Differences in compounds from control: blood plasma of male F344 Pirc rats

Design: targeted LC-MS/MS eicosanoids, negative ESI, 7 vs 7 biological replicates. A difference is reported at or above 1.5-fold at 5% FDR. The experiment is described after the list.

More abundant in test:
• PGE3 — 45×, 7/7 agree
• RvE2 — 28×, 7/7 agree
• 11(12)-EpETE — 27×, 7/7 agree
• 8(9)-EpETE — 25×, 7/7 agree
• 9-HEPE — 25×, 7/7 agree
• 8-HEPE — 20×, 7/7 agree
• 5-HEPE — 19×, 7/7 agree
• LTB5 — 18×, 7/7 agree
• 12-HEPE — 17×, 7/7 agree
• 11-HEPE — 16×, 7/7 agree
• 18-HEPE — 15×, 7/7 agree
• 15(S)-HEPE — 13×, 7/7 agree
• Lipoxin A5 — 13×, 7/7 agree
• 14(15)-EpETE — 12×, 5/5 agree
• Maresin 1 n-3 DPA — 8.2×, 7/7 agree
• Protectin D1 n-3 DPA — 8.1×, 7/7 agree
• Bicyclo-PGE2 — 7.7×, 7/7 agree
• 12-oxo-LTB4 — 5×, 5/5 agree
• PGJ2 — 4.8×, 6/6 agree
• 15-OxoETE — 4.1×, 7/7 agree
• Resolvin D6 — 4×, 7/7 agree
• 9-OxoOTrE — 3.2×, 7/7 agree
• 10-HDoHE — 2.9×, 7/7 agree
• 13-HDoHE — 2.8×, 7/7 agree
• 16-HDoHE — 2.7×, 7/7 agree
• 14-HDoHE — 2.7×, 7/7 agree
• 9-OxoODE — 2.6×, 7/7 agree
• Prostaglandin A2 — 2.6×, 7/7 agree
• PD1 — 2.4×, 7/7 agree
• 20-HDoHE — 2.3×, 7/7 agree
• 10S,17S-DiHDoHE — 2.2×, 7/7 agree
• 13,14-Dihydro-15-keto PGE2 — 2.2×, 7/7 agree
• 13-OxoODE — 2.2×, 7/7 agree
• 9-HOTrE — 2.1×, 7/7 agree
• 19,20-DiHDPA — 2×, 7/7 agree
• 7-HDoHE — 2×, 7/7 agree
• 17-HDoHE — 2×, 7/7 agree
• 11-HDoHE — 1.9×, 7/7 agree
• 8-HDoHE — 1.8×, 7/7 agree
• 13-HODE — 1.7×, 7/7 agree

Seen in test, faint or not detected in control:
• PGD3 — 6/7 replicates

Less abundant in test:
• 12-HHTrE — 3.7×, 4/4 agree
• TXB2 — 2.8×, 6/6 agree
• 12-HETE — 2.5×, 7/7 agree
• 8,9-DiHETrE — 1.8×, 7/7 agree
• 5,6-DiHETrE — 1.8×, 7/7 agree
• 14,15-DiHETrE — 1.6×, 7/7 agree

What differed: low-dose TP-252 vs control diet. TP-252 is a chemically stable form of the omega-3 fatty acid EPA that is being tested for colorectal cancer prevention. Male F344 Pirc rats, an Apc-mutant model of familial adenomatous polyposis, were fed TP-252 at the lower dose (1.5% EPA) or a control AIN-93G diet for 20 weeks. Plasma oxylipins were then measured by targeted LC-MS/MS.

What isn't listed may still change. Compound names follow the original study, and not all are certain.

The rises are dominated by EPA-derived mediators: PGE3, RvE2, the EpETEs and the HEPEs. DHA-derived HDoHEs and PD1 increase more modestly. Decreases are few and include TXB2, 12-HHTrE and 12-HETE, which are largely platelet-derived arachidonate products.